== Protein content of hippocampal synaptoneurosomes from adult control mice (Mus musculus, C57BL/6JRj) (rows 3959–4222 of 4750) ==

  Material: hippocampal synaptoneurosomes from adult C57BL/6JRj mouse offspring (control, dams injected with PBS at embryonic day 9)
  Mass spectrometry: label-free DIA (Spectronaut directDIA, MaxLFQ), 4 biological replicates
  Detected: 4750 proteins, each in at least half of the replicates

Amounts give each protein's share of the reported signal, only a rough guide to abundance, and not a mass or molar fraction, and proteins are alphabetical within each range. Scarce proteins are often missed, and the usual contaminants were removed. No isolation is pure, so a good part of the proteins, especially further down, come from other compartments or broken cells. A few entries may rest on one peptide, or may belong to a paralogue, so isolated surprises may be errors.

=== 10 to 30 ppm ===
  Aarsd1 (Alanyl-tRNA editing protein Aarsd1)	usual location: cytoplasm
  Acox3 (Peroxisomal acyl-coenzyme A oxidase 3)	usual location: peroxisome
  Acss1 (Acetyl-coenzyme A synthetase 2-like, mitochondrial)	usual location: mitochondrion
  Adissp (Adipose-secreted signaling protein)	usual location: secreted
  Aida (Axin interactor, dorsalization-associated protein)
  Angel2 (Protein angel homolog 2)
  Ankmy2 (Ankyrin repeat and MYND domain-containing protein 2)	usual location: cell projection and cilium
  Ankrd17 (Ankyrin repeat domain-containing protein 17)	usual location: cytoplasm and nucleus
  Anxa2 (Annexin A2)	usual location: secreted and extracellular space
  Apc2 (Adenomatous polyposis coli protein 2)	usual location: cytoplasm and cytoskeleton
  Arih2 (E3 ubiquitin-protein ligase ARIH2)	usual location: nucleus and cytoplasm
  Armc6 (Armadillo repeat-containing protein 6)
  Arpc1b (Actin-related protein 2/3 complex subunit 1B)	usual location: cytoplasm and cytoskeleton
  Arrb2 (Beta-arrestin-2)	usual location: cytoplasm and nucleus
  Asph (Aspartyl/asparaginyl beta-hydroxylase)	usual location: endoplasmic reticulum and sarcoplasmic reticulum membrane
  Ate1 (Arginyl-tRNA--protein transferase 1)	usual location: nucleus and cytoplasm
  Atp11a (Phospholipid-transporting ATPase IH)	usual location: cell membrane and early endosome
  Atp11c (Phospholipid-transporting ATPase 11C)	usual location: cell membrane and endoplasmic reticulum
  Atraid (All-trans retinoic acid-induced differentiation factor)	usual location: nucleus and cell membrane
  Babam2 (BRISC and BRCA1-A complex member 2)	usual location: cytoplasm and nucleus
  Bad (Bcl2-associated agonist of cell death)	usual location: mitochondrion and cytoplasm
  Bcam (Basal cell adhesion molecule)	usual location: cell membrane
  Bltp3b (Bridge-like lipid transfer protein family member 3B)	usual location: cytoplasm and cytosol
  Borcs6 (BLOC-1-related complex subunit 6)	usual location: lysosome
  Brcc3 (Lys-63-specific deubiquitinase BRCC36)	usual location: nucleus and cytoplasm
  Btf3l4 (Transcription factor BTF3 homolog 4)
  C9orf72 (Guanine nucleotide exchange factor C9orf72 homolog)	usual location: nucleus and cytoplasm
  Carm1 (Histone-arginine methyltransferase CARM1)	usual location: nucleus and cytoplasm
  Clcn3 (H(+)/Cl(-) exchange transporter 3)	usual location: cytoplasmic vesicle and secretory vesicle membrane
  Col4a1 (Collagen alpha-1(IV) chain)	usual location: secreted and extracellular space
  Cox11 (Cytochrome c oxidase assembly protein COX11, mitochondrial)	usual location: mitochondrion
  Ctsa (Lysosomal protective protein)	usual location: lysosome
  Czib (CXXC motif containing zinc binding protein)
  Dbh (Dopamine beta-hydroxylase)	usual location: cytoplasmic vesicle and secretory vesicle lumen
  Dcp1a (mRNA-decapping enzyme 1A)	usual location: cytoplasm and p-body
  Dcps (m7GpppX diphosphatase)	usual location: cytoplasm and nucleus
  Ddx3y (ATP-dependent RNA helicase DDX3Y)	usual location: cytoplasm and nucleus
  Dennd1a (DENN domain-containing protein 1A)	usual location: cytoplasmic vesicle and clathrin-coated vesicle membrane
  Dnm2 (Dynamin-2)	usual location: cytoplasm and cytoskeleton
  Doc2a (Double C2-like domain-containing protein alpha)	usual location: cytoplasmic vesicle and secretory vesicle
  Ears2 (Nondiscriminating glutamyl-tRNA synthetase EARS2, mitochondrial)	usual location: mitochondrion
  Eif2b4 (Translation initiation factor eIF2B subunit delta)	usual location: cytoplasm and cytosol
  Eif4a1 (Eukaryotic initiation factor 4A-I)	usual location: cytoplasm and perinuclear region
  Elp2 (Elongator complex protein 2)	usual location: cytoplasm and nucleus
  Eml4 (Echinoderm microtubule-associated protein-like 4)	usual location: cytoplasm and cytoskeleton
  Erich5 (Glutamate-rich protein 5)
  F8a1 (40-kDa huntingtin-associated protein)	usual location: cytoplasm and nucleus
  Fabp7 (Fatty acid-binding protein, brain)	usual location: cytoplasm
  Fam91a1 (Protein FAM91A1)	usual location: Golgi and cytoplasmic vesicle
  Fat3 (Protocadherin Fat 3)	usual location: membrane
  Ferry3 (FERRY endosomal RAB5 effector complex subunit 3)	usual location: cytoplasm and early endosome
  Fnta (Protein farnesyltransferase/geranylgeranyltransferase type-1 subunit alpha)
  Ggps1 (Geranylgeranyl pyrophosphate synthase)	usual location: cytoplasm and perinuclear region
  Gmppb (Mannose-1-phosphate guanylyltransferase catalytic subunit beta)	usual location: cytoplasm
  Hars2 (Histidine--tRNA ligase, mitochondrial)	usual location: mitochondrion
  Hectd1 (E3 ubiquitin-protein ligase HECTD1)
  Hnrnpf (Heterogeneous nuclear ribonucleoprotein F)	usual location: nucleus and nucleoplasm
  Hsbp1 (Heat shock factor-binding protein 1)	usual location: nucleus
  Hsd11b1 (11-beta-hydroxysteroid dehydrogenase 1)	usual location: endoplasmic reticulum
  Hsd17b7 (3-keto-steroid reductase/17-beta-hydroxysteroid dehydrogenase 7)	usual location: endoplasmic reticulum
  Igsf3 (Immunoglobulin superfamily member 3)	usual location: membrane
  Il6st (Interleukin-6 receptor subunit beta)	usual location: cell membrane
  Impdh2 (Inosine-5'-monophosphate dehydrogenase 2)	usual location: cytoplasm and nucleus
  Inpp1 (Inositol polyphosphate 1-phosphatase)
  Ipo4 (Importin-4)	usual location: cytoplasm and nucleus
  Itgb4 (Integrin beta-4)	usual location: cell membrane and cell junction
  Kcnn2 (Small conductance calcium-activated potassium channel protein 2)	usual location: membrane and cytoplasm
  Kcnq3 (Potassium voltage-gated channel subfamily KQT member 3)	usual location: cell membrane
  Klra1 (T-cell surface glycoprotein YE1/48)	usual location: membrane
  Lmtk2 (Serine/threonine-protein kinase LMTK2)	usual location: membrane
  Lrrc55 (Leucine-rich repeat-containing protein 55)	usual location: cell membrane
  Ly6c1 (Lymphocyte antigen 6C1)	usual location: cell membrane
  Ly6e (Lymphocyte antigen 6E)	usual location: cell membrane
  Magi3 (Membrane-associated guanylate kinase, WW and PDZ domain-containing protein 3)	usual location: cell membrane and cell junction
  Matk (Megakaryocyte-associated tyrosine-protein kinase)	usual location: cytoplasm and membrane
  Mcts1 (Malignant T-cell-amplified sequence 1)	usual location: cytoplasm
  Mcur1 (Mitochondrial calcium uniporter regulator 1)	usual location: mitochondrion
  Mgrn1 (E3 ubiquitin-protein ligase MGRN1)	usual location: early endosome and cytoplasm
  Mib2 (E3 ubiquitin-protein ligase MIB2)	usual location: cytoplasm and endosome
  Mief1 (Mitochondrial dynamics protein MID51)	usual location: mitochondrion
  Mlst8 (Target of rapamycin complex subunit LST8)	usual location: lysosome and cytoplasm
  Mpdz (Multiple PDZ domain protein)	usual location: cell membrane and apical cell membrane
  Mxra7 (Matrix-remodeling-associated protein 7)	usual location: membrane
  Nae1 (NEDD8-activating enzyme E1 regulatory subunit)	usual location: cell membrane
  Nagk (N-acetyl-D-glucosamine kinase)
  Nf2 (Merlin)	usual location: cell membrane and cell projection
  Nkain4 (Sodium/potassium-transporting ATPase subunit beta-1-interacting protein 4)	usual location: cell membrane
  Nr3c1 (Glucocorticoid receptor)	usual location: cytoplasm and nucleus
  Nubpl (Iron-sulfur cluster transfer protein NUBPL)	usual location: mitochondrion
  Nudt16/Nudt16l1 (U8 snoRNA-decapping enzyme)	usual location: nucleus and nucleolus
  Nudt18 (8-oxo-dGDP phosphatase NUDT18)
  Nufip2 (FMR1-interacting protein NUFIP2)	usual location: nucleus and cytoplasm
  Nwd1 (NACHT domain- and WD repeat-containing protein 1)	usual location: cytoplasm and cytosol
  Otud4 (OTU domain-containing protein 4)	usual location: cytoplasm and nucleus
  P2ry12 (P2Y purinoceptor 12)	usual location: cell membrane
  Pafah1b3 (Platelet-activating factor acetylhydrolase IB subunit alpha1)	usual location: cytoplasm
  Parl (Presenilin-associated rhomboid-like protein, mitochondrial)	usual location: mitochondrion and nucleus
  Pars2 (Probable proline--tRNA ligase, mitochondrial)	usual location: mitochondrion
  Pcbd2 (Pterin-4-alpha-carbinolamine dehydratase 2)
  Pcyt1a/Pcyt1b (Choline-phosphate cytidylyltransferase A)	usual location: cytoplasm and cytosol
  Pdcd10 (Programmed cell death protein 10)	usual location: cytoplasm and Golgi
  Pex16 (Peroxisomal membrane protein PEX16)	usual location: peroxisome
  Phldb1 (Pleckstrin homology-like domain family B member 1)
  Pla2g6 (85/88 kDa calcium-independent phospholipase A2)	usual location: cytoplasm and cell membrane
  Prkcz (Protein kinase C zeta type)	usual location: cytoplasm and endosome
  Prkg2 (cGMP-dependent protein kinase 2)	usual location: apical cell membrane and cell membrane
  Prph (Peripherin)	usual location: cytoplasm and cytoskeleton
  Ptpa (Serine/threonine-protein phosphatase 2A activator)	usual location: cytoplasm and nucleus
  Ptpmt1 (Phosphatidylglycerophosphatase and protein-tyrosine phosphatase 1)	usual location: mitochondrion
  Rgma (Repulsive guidance molecule A)	usual location: cell membrane
  Rgs7bp (Regulator of G-protein signaling 7-binding protein)	usual location: nucleus and cytoplasm
  Rgs9 (Regulator of G-protein signaling 9)	usual location: membrane
  Rictor (Rapamycin-insensitive companion of mTOR)	usual location: cell membrane and endoplasmic reticulum
  Rnf214 (RING finger protein 214)
  Rnf34 (E3 ubiquitin-protein ligase RNF34)	usual location: cell membrane and endomembrane system
  S1pr5 (Sphingosine 1-phosphate receptor 5)	usual location: cell membrane
  Scamp2 (Secretory carrier-associated membrane protein 2)	usual location: Golgi and recycling endosome membrane
  Scfd2 (Sec1 family domain-containing protein 2)
  Sdf2l1 (Stromal cell-derived factor 2-like protein 1)	usual location: endoplasmic reticulum
  Sec13 (Protein SEC13 homolog)	usual location: cytoplasmic vesicle and copii-coated vesicle membrane
  Selenoo (Protein adenylyltransferase SelO, mitochondrial)	usual location: mitochondrion
  Sestd1 (SEC14 domain and spectrin repeat-containing protein 1)
  Sgpl1 (Sphingosine-1-phosphate lyase 1)	usual location: endoplasmic reticulum
  Slc16a2 (Monocarboxylate transporter 8)	usual location: cell membrane and apical cell membrane
  Slc24a3 (Sodium/potassium/calcium exchanger 3)	usual location: cell membrane
  Slc35f6 (Solute carrier family 35 member F6)	usual location: mitochondrion and lysosome
  Snapin (SNARE-associated protein Snapin)	usual location: membrane and cytoplasm
  Snx19 (Sorting nexin-19)	usual location: early endosome membrane and cytoplasmic vesicle membrane
  Spag1 (Sperm-associated antigen 1)	usual location: cytoplasm and dynein axonemal particle
  Spart (Spartin)	usual location: cytoplasm and midbody
  Spcs2 (Signal peptidase complex subunit 2)	usual location: endoplasmic reticulum
  Spdef (SAM pointed domain-containing Ets transcription factor)	usual location: nucleus
  Spock1 (Testican-1)	usual location: secreted and extracellular space
  Sppl2a (Signal peptide peptidase-like 2A)	usual location: late endosome membrane and lysosome
  Stk11 (Serine/threonine-protein kinase STK11)	usual location: nucleus and cytoplasm
  Tcp11l1 (T-complex protein 11-like protein 1)
  Tmem192 (Transmembrane protein 192)	usual location: lysosome and late endosome
  Tmem222 (Transmembrane protein 222)	usual location: membrane and cell projection
  Tmem256 (Transmembrane protein 256)	usual location: membrane
  Tmem9 (Proton-transporting V-type ATPase complex assembly regulator TMEM9)	usual location: lysosome and late endosome membrane
  Tspan5 (Tetraspanin-5)	usual location: cell membrane
  Ttc39c (Tetratricopeptide repeat protein 39C)
  Txnrd1 (Thioredoxin reductase 1, cytoplasmic)	usual location: cytoplasm
  Ubl7 (Ubiquitin-like protein 7)
  Ubxn4 (UBX domain-containing protein 4)	usual location: endoplasmic reticulum and nucleus
  Usp33 (Ubiquitin carboxyl-terminal hydrolase 33)	usual location: cytoplasm and perinuclear region
  Vldlr (Very low-density lipoprotein receptor)	usual location: membrane and clathrin-coated pit
  Vps41 (Vacuolar protein sorting-associated protein 41 homolog)	usual location: endosome membrane and late endosome membrane
  Wars2 (Tryptophan--tRNA ligase, mitochondrial)	usual location: mitochondrion
  Washc1 (WASH complex subunit 1)	usual location: early endosome membrane and recycling endosome membrane
  Wdr44 (WD repeat-containing protein 44)	usual location: cytoplasm and cytosol
  Wdr54 (WD repeat-containing protein 54)	usual location: vesicle and cytoplasm
  Yif1b (Protein YIF1B)	usual location: endoplasmic reticulum and Golgi
  Ythdf1 (YTH domain-containing family protein 1)	usual location: cytoplasm and p-body
  Ythdf2 (YTH domain-containing family protein 2)	usual location: cytoplasm and cytosol

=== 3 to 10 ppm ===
  Abcg1 (ATP-binding cassette sub-family G member 1)	usual location: endoplasmic reticulum and Golgi
  Adam9 (Disintegrin and metalloproteinase domain-containing protein 9)	usual location: cell membrane
  Adcy4 (Adenylate cyclase type 4)	usual location: cell membrane and cytoplasm
  Adk (Adenosine kinase)	usual location: nucleus and cytoplasm
  Amdhd2 (N-acetylglucosamine-6-phosphate deacetylase)
  Ap1s1 (AP-1 complex subunit sigma-1A)	usual location: Golgi and cytoplasmic vesicle membrane
  Arhgap33 (Rho GTPase-activating protein 33)	usual location: cell membrane
  Arhgdib (Rho GDP-dissociation inhibitor 2)	usual location: cytoplasm and cytosol
  Armcx2 (Armadillo repeat-containing X-linked protein 2)	usual location: mitochondrion
  Armcx3 (Armadillo repeat-containing X-linked protein 3)	usual location: mitochondrion and cytoplasm
  Arr3 (Arrestin-C)	usual location: photoreceptor inner segment and cell projection
  Atp6v0a2 (V-type proton ATPase 116 kDa subunit a 2)	usual location: cell membrane and endosome membrane
  B4galnt1 (Beta-1,4 N-acetylgalactosaminyltransferase 1)	usual location: Golgi
  Bag4 (BAG family molecular chaperone regulator 4)	usual location: cytoplasm
  Blmh (Bleomycin hydrolase)	usual location: cytoplasm and cytoplasmic granule
  Bola1 (BolA-like protein 1)	usual location: mitochondrion
  Bpgm (Bisphosphoglycerate mutase)
  Capns1 (Calpain small subunit 1)	usual location: cytoplasm and cell membrane
  Carhsp1 (Calcium-regulated heat stable protein 1)	usual location: cytoplasm and p-body
  Ccdc6 (Coiled-coil domain-containing protein 6)	usual location: cytoplasm and cytoskeleton
  Cd34 (Hematopoietic progenitor cell antigen CD34)	usual location: membrane
  Cnot9 (CCR4-NOT transcription complex subunit 9)	usual location: nucleus and cytoplasm
  Cpne7 (Copine-7)	usual location: cytoplasm and nucleus
  Drd1 (D(1A) dopamine receptor)	usual location: cell membrane and endoplasmic reticulum
  Echdc2 (Enoyl-CoA hydratase domain-containing protein 2, mitochondrial)	usual location: mitochondrion
  Eepd1 (Endonuclease/exonuclease/phosphatase family domain-containing protein 1)
  Entpd3 (Ectonucleoside triphosphate diphosphohydrolase 3)	usual location: cell membrane
  Epg5 (Ectopic P granules protein 5 homolog)	usual location: cytoplasm and perinuclear region
  Epha6 (Ephrin type-A receptor 6)	usual location: membrane
  Ephx4 (Epoxide hydrolase 4)	usual location: membrane
  Etnk1 (Ethanolamine kinase 1)	usual location: cytoplasm
  Fndc3a (Fibronectin type-III domain-containing protein 3A)	usual location: Golgi
  Galm (Galactose mutarotase)	usual location: cytoplasm
  Gatc (Glutamyl-tRNA(Gln) amidotransferase subunit C, mitochondrial)	usual location: mitochondrion
  Get4 (Golgi to ER traffic protein 4 homolog)	usual location: cytoplasm and cytosol
  Gpc6 (Glypican-6)	usual location: cell membrane and secreted
  H2ac20/Hist2h2aa1 (Histone H2A type 2-C)	usual location: nucleus and chromosome
  Hdac6 (Protein deacetylase HDAC6)	usual location: cytoplasm and cytoskeleton
  Hddc2 (5'-deoxynucleotidase HDDC2)
  Hnrnpul2 (Heterogeneous nuclear ribonucleoprotein U-like protein 2)	usual location: nucleus
  Hspa14 (Heat shock 70 kDa protein 14)	usual location: cytoplasm and cytosol
  Kcnh7 (Voltage-gated inwardly rectifying potassium channel KCNH7)	usual location: cell membrane
  Kcnip2 (A-type potassium channel modulatory protein KCNIP2)	usual location: cell membrane
  Kcnj16 (Inward rectifier potassium channel 16)	usual location: membrane and basolateral cell membrane
  Kctd11 (BTB/POZ domain-containing protein KCTD11)
  Kifap3 (Kinesin-associated protein 3)
  Lgals1 (Galectin-1)	usual location: secreted and extracellular space
  Lgmn (Legumain)	usual location: lysosome
  Lmf2 (Lipase maturation factor 2)	usual location: endoplasmic reticulum
  Lonp2 (Lon protease homolog 2, peroxisomal)	usual location: peroxisome
  Lrba (Lipopolysaccharide-responsive and beige-like anchor protein)	usual location: cell membrane and endoplasmic reticulum
  Lrfn4 (Leucine-rich repeat and fibronectin type-III domain-containing protein 4)	usual location: membrane
  Lrrc4c (Leucine-rich repeat-containing protein 4C)	usual location: postsynaptic cell membrane
  Lrrtm4 (Leucine-rich repeat transmembrane neuronal protein 4)	usual location: cell membrane and postsynaptic cell membrane
  Lzts1 (Leucine zipper putative tumor suppressor 1)	usual location: cytoplasm and cell membrane
  Map4k4 (Mitogen-activated protein kinase kinase kinase kinase 4)	usual location: cytoplasm
  Mcee (Methylmalonyl-CoA epimerase, mitochondrial)	usual location: mitochondrion
  Megf10 (Multiple epidermal growth factor-like domains protein 10)	usual location: cell membrane and cell projection
  Miga1 (Mitoguardin 1)	usual location: mitochondrion
  Mmab (Corrinoid adenosyltransferase MMAB)	usual location: mitochondrion
  Mrpl17 (Large ribosomal subunit protein bL17m)	usual location: mitochondrion
  Mrps24 (Small ribosomal subunit protein uS3m)	usual location: mitochondrion
  Mtpap (Poly(A) RNA polymerase, mitochondrial)	usual location: cytoplasm and mitochondrion
  Myo5b (Unconventional myosin-Vb)	usual location: cytoplasm
  Naa30 (N-alpha-acetyltransferase 30)	usual location: cytoplasm and nucleus
  Nans (N-acetylneuraminate-9-phosphate synthase)	usual location: cytoplasm
  Nmral1 (NmrA-like family domain-containing protein 1)	usual location: cytoplasm and perinuclear region
  Nol3 (Nucleolar protein 3)	usual location: cytoplasm and mitochondrion
  Nrbp1 (Nuclear receptor-binding protein)	usual location: cytoplasm and cell cortex
  Nt5m (5'(3')-deoxyribonucleotidase, mitochondrial)	usual location: mitochondrion
  Nyap1 (Neuronal tyrosine-phosphorylated phosphoinositide-3-kinase adapter 1)
  Osbpl2 (Oxysterol-binding protein-related protein 2)	usual location: cytoplasm and cytosol
  Pcdh8 (Protocadherin-8)	usual location: cell membrane and cell projection
  Pdlim1 (PDZ and LIM domain protein 1)	usual location: cytoplasm and cytoskeleton
  Phka1 (Phosphorylase b kinase regulatory subunit alpha, skeletal muscle isoform)	usual location: cell membrane
  Pla2g15 (Lysosomal phospholipase A and acyltransferase)	usual location: secreted and lysosome
  Pld2 (Phospholipase D2)	usual location: cell membrane
  Ppp1r11 (E3 ubiquitin-protein ligase PPP1R11)
  Ppp4r4 (Serine/threonine-protein phosphatase 4 regulatory subunit 4)	usual location: cytoplasm
  Ppp6r3 (Serine/threonine-protein phosphatase 6 regulatory subunit 3)	usual location: cytoplasm and nucleus
  Prex2 (Phosphatidylinositol 3,4,5-trisphosphate-dependent Rac exchanger 2 protein)
  Pum2 (Pumilio homolog 2)	usual location: cytoplasm and cytoplasmic granule
  Pyurf (Protein preY, mitochondrial)	usual location: mitochondrion
  Q8R092 (Protein C1orf43 homolog)	usual location: membrane and Golgi
  Q9D7E4 (UPF0449 protein C19orf25 homolog)
  Rab26 (Ras-related protein Rab-26)	usual location: cytoplasmic vesicle and secretory vesicle membrane
  Ranbp3 (Ran-binding protein 3)	usual location: cytoplasm and nucleus
  Rapgefl1 (Rap guanine nucleotide exchange factor-like 1)
  Rbm8a (RNA-binding protein 8A)	usual location: nucleus and cytoplasm
  Rgs19 (Regulator of G-protein signaling 19)	usual location: membrane
  Rmdn2 (Regulator of microtubule dynamics protein 2)	usual location: membrane and cytoplasm
  Selenbp1/Selenbp2 (Methanethiol oxidase)	usual location: nucleus and cytoplasm
  Snx14 (Sorting nexin-14)	usual location: lysosome and late endosome membrane
  Spns2 (Sphingosine-1-phosphate transporter SPNS2)	usual location: cell membrane and endosome membrane
  Srp9 (Signal recognition particle 9 kDa protein)	usual location: cytoplasm
  Srpk1 (SRSF protein kinase 1)	usual location: cytoplasm and nucleus
  Tm7sf2 (Delta(14)-sterol reductase TM7SF2)	usual location: endoplasmic reticulum and microsome membrane
  Tmem237 (Transmembrane protein 237)	usual location: membrane and cell projection
  Tmem38a (Trimeric intracellular cation channel type A)	usual location: sarcoplasmic reticulum membrane and nucleus
  Traf7 (E3 ubiquitin-protein ligase TRAF7)	usual location: cytoplasmic vesicle and cytoplasm
  Trappc6b (Trafficking protein particle complex subunit 6B)	usual location: Golgi and endoplasmic reticulum
  Tsnax (Translin-associated protein X)	usual location: cytoplasm and perinuclear region
  Txn2 (Thioredoxin, mitochondrial)	usual location: mitochondrion
  Uba3 (NEDD8-activating enzyme E1 catalytic subunit)
  Vbp1 (Prefoldin subunit 3)	usual location: cytoplasm and nucleus
  Vopp1 (WW domain binding protein VOPP1)	usual location: cytoplasmic vesicle membrane and late endosome membrane
  Ythdc2 (3'-5' RNA helicase YTHDC2)	usual location: cytoplasm and perinuclear region
  Zer1 (Protein zer-1 homolog)
  Znf365 (Protein ZNF365)	usual location: cytoplasm and cytoskeleton